## LOC100285908 – Opaque endosperm7 in Zea mays

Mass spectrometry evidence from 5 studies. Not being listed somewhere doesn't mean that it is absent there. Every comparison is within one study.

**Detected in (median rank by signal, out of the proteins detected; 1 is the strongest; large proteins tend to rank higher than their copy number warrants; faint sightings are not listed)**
root: no. 340 of 1600 (2 studies, 68 to 600)
root (Zea mays with Herbaspirillum seropedicae): no. 360 of 1000 (1 study)
leaf: no. 900 of 1600 (2 studies, 880 to 920)

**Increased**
Herbaspirillum seropedicae HRC54 inoculation vs uninoculated [roots of maize seedlings (var. Dekalb 7815) grown in CaCl2 solution]: 1.8× (n=3)